6-Deoxyhexose

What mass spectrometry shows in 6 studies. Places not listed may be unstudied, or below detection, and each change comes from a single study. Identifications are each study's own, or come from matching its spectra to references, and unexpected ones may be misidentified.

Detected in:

* blood serum (Canis lupus familiaris) [2 studies]
* protonema (Ceratodon purpureus) [1 study]
* blood serum (Homo sapiens) [1 study]
* blood plasma (Homo sapiens) [1 study]

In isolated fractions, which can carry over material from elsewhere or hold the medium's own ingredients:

* cultured cells, ethyl acetate extract of culture broth (Escherichia coli) [1 study]

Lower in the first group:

* serum of pet dogs | diabetic vs healthy | 5.4-fold (n=12)
* serum of pet dogs | diabetic vs healthy, both fasted | 12-fold (n=9)
* serum of pet dogs | diabetic vs healthy, both fed | 12-fold (n=6)